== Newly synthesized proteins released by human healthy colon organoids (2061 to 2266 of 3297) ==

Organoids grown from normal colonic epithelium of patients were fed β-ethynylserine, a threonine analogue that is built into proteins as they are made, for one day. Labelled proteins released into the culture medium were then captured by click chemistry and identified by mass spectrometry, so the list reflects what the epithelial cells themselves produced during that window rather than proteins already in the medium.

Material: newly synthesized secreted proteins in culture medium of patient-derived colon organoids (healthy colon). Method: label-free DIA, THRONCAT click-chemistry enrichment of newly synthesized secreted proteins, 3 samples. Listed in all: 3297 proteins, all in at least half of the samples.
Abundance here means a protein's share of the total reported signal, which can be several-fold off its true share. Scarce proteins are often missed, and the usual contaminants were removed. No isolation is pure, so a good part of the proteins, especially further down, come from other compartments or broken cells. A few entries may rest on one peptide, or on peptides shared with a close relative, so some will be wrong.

2061. SUB1 Activated RNA polymerase II transcriptional coactivator p15  14 ppm, known location: nucleus
2062. A1BG Alpha-1B-glycoprotein  14 ppm, known location: secreted
2063. SUPT6H Transcription elongation factor SPT6  14 ppm, known location: nucleus
2064. KPNA3 Importin subunit alpha-4  14 ppm, known location: cytoplasm and nucleus
2065. SNRPE Small nuclear ribonucleoprotein E  14 ppm, known location: cytoplasm and cytosol
2066. TCEA1 Transcription elongation factor A protein 1  14 ppm, known location: nucleus
2067. PABPN1 Polyadenylate-binding protein 2  14 ppm, known location: nucleus and cytoplasm
2068. FKBP9 Peptidyl-prolyl cis-trans isomerase FKBP9  14 ppm, known location: endoplasmic reticulum
2069. PLRG1 Pleiotropic regulator 1  14 ppm, known location: nucleus
2070. ADAR Double-stranded RNA-specific adenosine deaminase  14 ppm, known location: cytoplasm and nucleus
2071. TGFBR1 TGF-beta receptor type-1  14 ppm, known location: cell membrane and cell junction
2072. ESYT1 Extended synaptotagmin-1  14 ppm, known location: endoplasmic reticulum and cell membrane
2073. HSPBP1 Hsp70-binding protein 1  13 ppm
2074. DEFA1 Neutrophil defensin 1  13 ppm, known location: secreted
2075. EIF3L Eukaryotic translation initiation factor 3 subunit L  13 ppm, known location: cytoplasm
2076. PSPC1 Paraspeckle component 1  13 ppm, known location: nucleus and nucleolus
2077. CAMK2A Calcium/calmodulin-dependent protein kinase type II subunit alpha  13 ppm, known location: synapse and postsynaptic density
2078. MYH10.1  13 ppm
2079. AKR1C2 Aldo-keto reductase family 1 member C2  13 ppm, known location: cytoplasm and cytosol
2080. RPA2 Replication protein A 32 kDa subunit  13 ppm, known location: nucleus and pml body
2081. MPO Myeloperoxidase  13 ppm, known location: lysosome
2082. MST1 Hepatocyte growth factor-like protein  13 ppm, known location: secreted
2083. ACOX1 Peroxisomal acyl-coenzyme A oxidase 1  13 ppm, known location: peroxisome
2084. C4A Complement C4-A  13 ppm, known location: secreted and synapse
2085. PCLAF PCNA-associated factor  13 ppm, known location: nucleus and cytoplasm
2086. SUCLG1 Succinate--CoA ligase [ADP/GDP-forming] subunit alpha, mitochondrial  13 ppm, known location: mitochondrion
2087. NLN Neurolysin, mitochondrial  13 ppm, known location: mitochondrion and cytoplasm
2088. LUC7L3 Luc7-like protein 3  13 ppm, known location: nucleus
2089. NSF Vesicle-fusing ATPase  13 ppm, known location: cytoplasm
2090. CD302 CD302 antigen  13 ppm, known location: membrane and cell projection
2091. TNC Tenascin  13 ppm, known location: secreted and extracellular space
2092. CARNS1 Carnosine synthase 1  13 ppm
2093. SSBP1 Single-stranded DNA-binding protein, mitochondrial  13 ppm, known location: mitochondrion
2094. NAPA Alpha-soluble NSF attachment protein  13 ppm, known location: cell membrane
2095. RPL21 Large ribosomal subunit protein eL21  13 ppm, known location: cytoplasm and cytosol
2096. IDH2 Isocitrate dehydrogenase [NADP], mitochondrial  13 ppm, known location: mitochondrion
2097. ALOX15B Polyunsaturated fatty acid lipoxygenase ALOX15B  13 ppm, known location: nucleus and cytoplasm
2098. UBQLN1.1  13 ppm
2099. SCFD1 Sec1 family domain-containing protein 1  13 ppm, known location: cytoplasm and endoplasmic reticulum
2100. ZRANB2 Zinc finger Ran-binding domain-containing protein 2  13 ppm, known location: nucleus
2101. PDCL3 Phosducin-like protein 3  13 ppm, known location: cytoplasm and perinuclear region
2102. PSMD6 26S proteasome non-ATPase regulatory subunit 6  13 ppm
2103. LIN7A Protein lin-7 homolog A  13 ppm, known location: cell membrane and basolateral cell membrane
2104. DHCR24 Delta(24)-sterol reductase  13 ppm, known location: endoplasmic reticulum and Golgi
2105. MAN2B1 Lysosomal alpha-mannosidase  13 ppm, known location: lysosome
2106. SGTA Small glutamine-rich tetratricopeptide repeat-containing protein alpha  13 ppm, known location: cytoplasm and nucleus
2107. MAP1LC3B Microtubule-associated protein 1 light chain 3 beta  13 ppm, known location: cytoplasmic vesicle and autophagosome membrane
2108. STAT3 Signal transducer and activator of transcription 3  13 ppm, known location: cytoplasm and nucleus
2109. SEC23A Protein transport protein Sec23A  13 ppm, known location: cytoplasmic vesicle and copii-coated vesicle membrane
2110. ATP6V1G1 V-type proton ATPase subunit G 1  13 ppm, known location: apical cell membrane
2111. SCP2 Sterol carrier protein 2  13 ppm, known location: peroxisome and cytoplasm
2112. PSMC2 26S proteasome regulatory subunit 7  13 ppm, known location: cytoplasm
2113. ARF6 ADP-ribosylation factor 6  13 ppm, known location: cytoplasm and cytosol
2114. PPCS Phosphopantothenate--cysteine ligase  13 ppm
2115. RBM12 RNA-binding protein 12  13 ppm, known location: nucleus
2116. AP3B1 AP-3 complex subunit beta-1  13 ppm, known location: cytoplasmic vesicle and clathrin-coated vesicle membrane
2117. SEPHS1 Selenide, water dikinase 1  13 ppm, known location: cell membrane and nucleus
2118. H1-4 Histone H1.4  12 ppm, known location: nucleus and chromosome
2119. PTPRJ Receptor-type tyrosine-protein phosphatase eta  12 ppm, known location: cell membrane and cell projection
2120. HNRNPH1 Heterogeneous nuclear ribonucleoprotein H  12 ppm, known location: nucleus and nucleoplasm
2121. RAB25 Ras-related protein Rab-25  12 ppm, known location: cell membrane and cytoplasmic vesicle
2122. RBM14 RNA-binding protein 14  12 ppm, known location: nucleus and nucleolus
2123. TOP2A DNA topoisomerase 2-alpha  12 ppm, known location: cytoplasm and nucleus
2124. ACSS2 Acetyl-coenzyme A synthetase, cytoplasmic  12 ppm, known location: cytoplasm and cytosol
2125. SPINK5 Serine protease inhibitor Kazal-type 5  12 ppm, known location: secreted
2126. NDUFS3 NADH dehydrogenase [ubiquinone] iron-sulfur protein 3, mitochondrial  12 ppm, known location: mitochondrion
2127. CD320 CD320 antigen  12 ppm, known location: cell membrane
2128. CD93 Complement component C1q receptor  12 ppm, known location: cell membrane
2129. GRPEL1 GrpE protein homolog 1, mitochondrial  12 ppm, known location: mitochondrion
2130. GALK2 N-acetylgalactosamine kinase  12 ppm
2131. PFKP ATP-dependent 6-phosphofructokinase, platelet type  12 ppm, known location: cytoplasm
2132. NOTCH2 Neurogenic locus notch homolog protein 2  12 ppm, known location: cell membrane and nucleus
2133. LAD1 Ladinin-1  12 ppm, known location: secreted and extracellular space
2134. ENAH Protein enabled homolog  12 ppm, known location: cytoplasm and cytoskeleton
2135. PIK3IP1 Phosphoinositide-3-kinase-interacting protein 1  12 ppm, known location: cell membrane
2136. TAGLN Transgelin  12 ppm, known location: cytoplasm
2137. HGS Hepatocyte growth factor-regulated tyrosine kinase substrate  12 ppm, known location: cytoplasm and early endosome membrane
2138. YTHDF2 YTH domain-containing family protein 2  12 ppm, known location: cytoplasm and cytosol
2139. BLVRA Biliverdin reductase A  12 ppm, known location: cytoplasm and cytosol
2140. SERPINH1 Serpin H1  12 ppm, known location: endoplasmic reticulum
2141. SDHB Succinate dehydrogenase [ubiquinone] iron-sulfur subunit, mitochondrial  12 ppm, known location: mitochondrion
2142. LZIC Protein LZIC  12 ppm
2143. FUT3 3-galactosyl-N-acetylglucosaminide 4-alpha-L-fucosyltransferase FUT3  12 ppm, known location: Golgi
2144. YAP1 Transcriptional coactivator YAP1  12 ppm, known location: cytoplasm and nucleus
2145. MYO1D Unconventional myosin-Id  12 ppm, known location: cytoplasm and perikaryon
2146. WDR12 Ribosome biogenesis protein WDR12  12 ppm, known location: nucleus and nucleolus
2147. PNLIPRP2 Pancreatic lipase-related protein 2  12 ppm, known location: secreted and zymogen granule membrane
2148. TUBB3.2  12 ppm
2149. SEMG1 Semenogelin-1  12 ppm, known location: secreted
2150. ATRN Attractin  12 ppm, known location: cell membrane and secreted
2151. MRPL12 Large ribosomal subunit protein bL12m  12 ppm, known location: mitochondrion
2152. IL27RA Interleukin-27 receptor subunit alpha  12 ppm, known location: membrane
2153. RPS15 Small ribosomal subunit protein uS19  12 ppm, known location: cytoplasm
2154. RUVBL1 RuvB-like 1  12 ppm, known location: nucleus and nucleoplasm
2155. TJP1 Tight junction protein 1  12 ppm, known location: cell membrane and cell junction
2156. MAPRE2 Microtubule-associated protein RP/EB family member 2  12 ppm, known location: cytoplasm and cytoskeleton
2157. GSTK1 Glutathione S-transferase kappa 1  12 ppm, known location: peroxisome
2158. ATP2A2 Sarcoplasmic/endoplasmic reticulum calcium ATPase 2  12 ppm, known location: endoplasmic reticulum and sarcoplasmic reticulum membrane
2159. HK1 Hexokinase-1  12 ppm, known location: mitochondrion and cytoplasm
2160. DCHS1 Protocadherin-16  12 ppm, known location: cell membrane
2161. FUBP1.3  12 ppm
2162. KYAT3 Kynurenine--oxoglutarate transaminase 3  12 ppm
2163. PAXX Protein PAXX  12 ppm, known location: nucleus and chromosome
2164. COPS3 COP9 signalosome complex subunit 3  12 ppm, known location: cytoplasm and nucleus
2165. FAM3D Protein FAM3D  12 ppm, known location: secreted
2166. CD9 CD9 antigen  12 ppm, known location: cell membrane and membrane
2167. IRGQ Immunity-related GTPase family Q protein  12 ppm, known location: lysosome and cytoplasmic vesicle
2168. MST1.1  11 ppm
2169. EXT1.1  11 ppm
2170. LHPP Phospholysine phosphohistidine inorganic pyrophosphate phosphatase  11 ppm, known location: cytoplasm and nucleus
2171. ATF6B Cyclic AMP-dependent transcription factor ATF-6 beta  11 ppm, known location: endoplasmic reticulum and nucleus
2172. CRK Adapter molecule crk  11 ppm, known location: cytoplasm and cell membrane
2173. ALDH1L1 Cytosolic 10-formyltetrahydrofolate dehydrogenase  11 ppm, known location: cytoplasm and cytosol
2174. GATD3 Glutamine amidotransferase-like class 1 domain-containing protein 3, mitochondrial  11 ppm, known location: mitochondrion
2175. EIF3K Eukaryotic translation initiation factor 3 subunit K  11 ppm, known location: nucleus and cytoplasm
2176. THYN1 Thymocyte nuclear protein 1  11 ppm, known location: nucleus
2177. TGOLN2 Trans-Golgi network integral membrane protein 2  11 ppm, known location: cell membrane and Golgi
2178. DDX42 ATP-dependent RNA helicase DDX42  11 ppm, known location: cytoplasm and nucleus
2179. BANF1 Barrier-to-autointegration factor  11 ppm, known location: nucleus and chromosome
2180. RPS15A Small ribosomal subunit protein uS8  11 ppm, known location: cytoplasm and nucleus
2181. ANP32A.1  11 ppm
2182. NAA50 N-alpha-acetyltransferase 50  11 ppm, known location: cytoplasm and nucleus
2183. MGAT1 Alpha-1,3-mannosyl-glycoprotein 2-beta-N-acetylglucosaminyltransferase  11 ppm, known location: Golgi and cytoplasm
2184. HNRNPA0 Heterogeneous nuclear ribonucleoprotein A0  11 ppm, known location: nucleus
2185. UBE2T Ubiquitin-conjugating enzyme E2 T  11 ppm, known location: nucleus
2186. PSMG1 Proteasome assembly chaperone 1  11 ppm, known location: cytoplasm and endoplasmic reticulum
2187. LSS Lanosterol synthase  11 ppm, known location: endoplasmic reticulum
2188. ITGA6 Integrin alpha-6  11 ppm, known location: cell membrane
2189. SEPTIN11.1  11 ppm
2190. GPLD1 Phosphatidylinositol-glycan-specific phospholipase D  11 ppm, known location: secreted
2191. WDR45B WD repeat domain phosphoinositide-interacting protein 3  11 ppm, known location: preautophagosomal structure and lysosome
2192. CBX3 Chromobox protein homolog 3  11 ppm, known location: nucleus
2193. PAK1 Serine/threonine-protein kinase PAK 1  11 ppm, known location: cytoplasm and cell junction
2194. GORASP2 Golgi reassembly-stacking protein 2  11 ppm, known location: Golgi and endoplasmic reticulum
2195. NIT1 Deaminated glutathione amidase  11 ppm, known location: mitochondrion and cytoplasm
2196. OSBP Oxysterol-binding protein 1  11 ppm, known location: cytoplasm and cytosol
2197. UBAP2 Ubiquitin-associated protein 2  11 ppm, known location: nucleus and chromosome
2198. UBE2A Ubiquitin-conjugating enzyme E2 A  11 ppm, known location: late endosome and lysosome
2199. CRIP1 Cysteine-rich protein 1  11 ppm
2200. RPN2 Dolichyl-diphosphooligosaccharide--protein glycosyltransferase subunit 2  11 ppm, known location: endoplasmic reticulum
2201. AAMDC Mth938 domain-containing protein  11 ppm, known location: cytoplasm
2202. PIPSL.1  11 ppm
2203. BTK Tyrosine-protein kinase BTK  11 ppm, known location: cytoplasm and cell membrane
2204. PLAA Phospholipase A-2-activating protein  11 ppm, known location: nucleus and cytoplasm
2205. SH3BGRL Adapter SH3BGRL  11 ppm, known location: cytoplasm and cytosol
2206. GPT Alanine aminotransferase 1  11 ppm, known location: cytoplasm
2207. PAWR PRKC apoptosis WT1 regulator protein  11 ppm, known location: cytoplasm and nucleus
2208. STRN Striatin  11 ppm, known location: cytoplasm and membrane
2209. RPE Ribulose-phosphate 3-epimerase  10 ppm
2210. SMAP1 Stromal membrane-associated protein 1  10 ppm, known location: cell membrane
2211. SNRPA1 U2 small nuclear ribonucleoprotein A'  10 ppm, known location: nucleus
2212. B4GALT5.1  10 ppm
2213. DKC1 H/ACA ribonucleoprotein complex subunit DKC1  10 ppm, known location: nucleus and nucleolus
2214. ARL1 ADP-ribosylation factor-like protein 1  10 ppm, known location: Golgi and membrane
2215. GGPS1 Geranylgeranyl pyrophosphate synthase  10 ppm, known location: cytoplasm and perinuclear region
2216. B3GNT3 N-acetyllactosaminide beta-1,3-N-acetylglucosaminyltransferase 3  10 ppm, known location: Golgi
2217. VAPB Vesicle-associated membrane protein-associated protein B/C  10 ppm, known location: endoplasmic reticulum
2218. DPEP1 Dipeptidase 1  10 ppm, known location: apical cell membrane and cell projection
2219. PURB Transcriptional regulator protein Pur-beta  10 ppm, known location: nucleus
2220. COL6A2 Collagen alpha-2(VI) chain  10 ppm, known location: secreted and extracellular space
2221. LIPA Lysosomal acid lipase/cholesteryl ester hydrolase  10 ppm, known location: lysosome
2222. NRDC Nardilysin  10 ppm, known location: mitochondrion and cell projection
2223. PPP6R3 Serine/threonine-protein phosphatase 6 regulatory subunit 3  10 ppm, known location: cytoplasm and nucleus
2224. NUP50 Nuclear pore complex protein Nup50  10 ppm, known location: nucleus and nuclear pore complex
2225. PABPC4 Polyadenylate-binding protein 4  10 ppm, known location: cytoplasm
2226. SRPX Sushi repeat-containing protein SRPX  10 ppm, known location: cell surface
2227. CA11 Carbonic anhydrase-related protein 11  10 ppm, known location: secreted
2228. SEMA6A Semaphorin-6A  10 ppm, known location: cell membrane
2229. DDI2 Protein DDI1 homolog 2  10 ppm, known location: cytoplasm and cytosol
2230. CDC34 Ubiquitin-conjugating enzyme E2 R1  10 ppm, known location: cytoplasm and nucleus
2231. TMPO  10 ppm
2232. ETFB Electron transfer flavoprotein subunit beta  10 ppm, known location: mitochondrion
2233. NAPRT Nicotinate phosphoribosyltransferase  10 ppm, known location: cytoplasm and cytosol
2234. RBM4.1  10 ppm
2235. RAC1 Ras-related C3 botulinum toxin substrate 1  10 ppm, known location: cell membrane and melanosome
2236. CEMIP2 Cell surface hyaluronidase CEMIP2  10 ppm, known location: cell membrane
2237. COL14A1 Collagen alpha-1(XIV) chain  10 ppm, known location: secreted and extracellular space
2238. CTNND1 Catenin delta-1  10 ppm, known location: cell junction and adherens junction
2239. ATP6V1D V-type proton ATPase subunit D  10 ppm, known location: membrane and cytoplasmic vesicle
2240. RASAL1 RasGAP-activating-like protein 1  10 ppm
2241. RELT Tumor necrosis factor receptor superfamily member 19L  10 ppm, known location: cell membrane and cytoplasm
2242. EIF4G1.1  10 ppm
2243. UBE2G1 Ubiquitin-conjugating enzyme E2 G1  10 ppm
2244. ESYT3 Extended synaptotagmin-3  10 ppm, known location: cell membrane and endoplasmic reticulum
2245. DRG1 Developmentally-regulated GTP-binding protein 1  10 ppm, known location: nucleus and cytoplasm
2246. TOMM70 Mitochondrial import receptor subunit TOM70  10 ppm, known location: mitochondrion
2247. SNX2 Sorting nexin-2  9.9 ppm, known location: early endosome membrane and cell projection
2248. OAT Ornithine aminotransferase, mitochondrial  9.9 ppm, known location: mitochondrion
2249. PLA2G4E Cytosolic phospholipase A2 epsilon  9.9 ppm, known location: cytoplasm and cytosol
2250. NAGLU Alpha-N-acetylglucosaminidase  9.9 ppm, known location: lysosome
2251. COL17A1 Collagen alpha-1(XVII) chain  9.9 ppm, known location: cell junction and hemidesmosome
2252. RCN2 Reticulocalbin-2  9.9 ppm, known location: endoplasmic reticulum
2253. SEC22B Vesicle-trafficking protein SEC22b  9.9 ppm, known location: endoplasmic reticulum and Golgi
2254. RALA.1  9.8 ppm
2255. CRYZ Quinone oxidoreductase  9.8 ppm, known location: cytoplasm
2256. LRPAP1 Alpha-2-macroglobulin receptor-associated protein  9.8 ppm, known location: rough endoplasmic reticulum lumen and endoplasmic reticulum
2257. CAB39L Calcium-binding protein 39-like  9.8 ppm
2258. UBA3 NEDD8-activating enzyme E1 catalytic subunit  9.8 ppm
2259. ARPC5L Actin-related protein 2/3 complex subunit 5-like protein  9.7 ppm, known location: cytoplasm and cytoskeleton
2260. SHPK Sedoheptulokinase  9.7 ppm, known location: cytoplasm
2261. ADISSP Adipose-secreted signaling protein  9.7 ppm, known location: secreted
2262. SEPTIN11.2  9.7 ppm
2263. YTHDF2.1  9.6 ppm
2264. CDKN2A  9.6 ppm
2265. ZNF185 Zinc finger protein 185  9.6 ppm, known location: cytoplasm and cytoskeleton
2266. GALNT5 Polypeptide N-acetylgalactosaminyltransferase 5  9.6 ppm, known location: Golgi